## Arabidopsis thaliana DOF5.7 (Dof zinc finger protein DOF5.7)

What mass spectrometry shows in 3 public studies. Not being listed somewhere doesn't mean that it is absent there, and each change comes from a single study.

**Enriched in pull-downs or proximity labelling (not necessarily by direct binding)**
* nuclear TurboID-YFP-NLS vs wild type, both with 50 µM biotin for 3 h [streptavidin pull-downs from 5-day-old Arabidopsis thaliana seedlings]: quantified only in nuclear TbID 3 h (n=3)
* RGA-TurboID pull-down vs GFP-TurboID control [streptavidin pull-downs from Arabidopsis thaliana seedlings expressing RGA-TurboID vs streptavidin pull-downs from Arabidopsis thaliana seedlings expressing GFP-TurboID]: quantified only in RGA-TurboID (n=3)
* histone H2B-TurboID pull-down vs nuclear TurboID-YFP control [biotin-labelled streptavidin pull-downs from transgenic Arabidopsis thaliana seedlings expressing nuclear TurboID-YFP]: 3.1x (n=3)